Hydrogen peroxide exposure of TrypOx-depleted Trypanosoma brucei procyclic cells

Procyclic Trypanosoma brucei 29-13 cells were depleted of TrypOx by tetracycline-induced RNAi for 3 days, then given 50 µM hydrogen peroxide or PBS for 3 hours. TrypOx is a trypanosome homologue of the bacterial Hsp33 chaperone, which becomes active when its cysteines are oxidised. Cells lacking it grow poorly at this otherwise tolerated peroxide dose.

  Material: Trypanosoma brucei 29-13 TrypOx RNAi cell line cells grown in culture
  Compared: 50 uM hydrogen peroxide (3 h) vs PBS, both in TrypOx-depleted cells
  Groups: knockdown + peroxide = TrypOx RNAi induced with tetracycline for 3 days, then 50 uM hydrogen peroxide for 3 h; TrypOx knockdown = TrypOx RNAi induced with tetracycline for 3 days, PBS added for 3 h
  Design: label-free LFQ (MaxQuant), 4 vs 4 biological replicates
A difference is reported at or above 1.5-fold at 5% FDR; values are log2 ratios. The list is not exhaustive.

Of 2036 proteins compared, none was higher and 1 lower in “knockdown + peroxide” than in “TrypOx knockdown”.

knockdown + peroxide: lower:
  Tb09.160.4250 (thioredoxin-dependent peroxiredoxin)  -1.5

As in cells with normal TrypOx, the tryparedoxin peroxidase (thioredoxin-dependent peroxiredoxin) decreases after peroxide. Peroxide can oxidise this enzyme's catalytic cysteines, so the lower signal may partly reflect modified peptides rather than less protein.